Selenok (Selenoprotein K), Rattus norvegicus [P59798]

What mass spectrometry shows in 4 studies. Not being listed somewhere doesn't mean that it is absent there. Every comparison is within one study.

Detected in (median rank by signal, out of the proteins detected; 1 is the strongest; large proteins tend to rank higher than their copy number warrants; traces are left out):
  INS-1E cells	no. 5100 of 10000 (1 study)

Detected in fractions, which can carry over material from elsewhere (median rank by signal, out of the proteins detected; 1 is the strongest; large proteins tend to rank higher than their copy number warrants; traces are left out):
  L6 myoblasts, membranes	no. 1500 of 6200 (1 study)

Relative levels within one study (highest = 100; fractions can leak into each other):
  fractions of INS-1E cells: membranes 100, whole 56, nucleus 5

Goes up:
  angiotumoroids of primary rat breast tumor cells co-cultured with adipose-derived microvascular fragments in low-attachment culture vs spheroids of rat adipose-derived microvascular fragments grown in low-attachment culture | angiotumoroid (tumor cells plus microvascular fragments) vs microvascular fragment spheroid | 1.7× (n=4)
  colonic epithelial cells isolated from male Wistar Munich rats | bile acid diet (1% w/w, 10 days) vs control diet | 1.5× (n=5)

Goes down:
  membrane-enriched fraction of rat L6 myoblast cell line differentiated into myotubes | 3 days of differentiation vs undifferentiated myoblasts | 1.5× (n=3)
  membrane-enriched fraction of rat L6 myoblast cell line differentiated into myotubes | 7-day myotubes vs undifferentiated myoblasts | 1.6× (n=3)

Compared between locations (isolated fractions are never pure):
  Rattus norvegicus INS-1E cells | nucleus vs total lysate | 11× lower (n=3)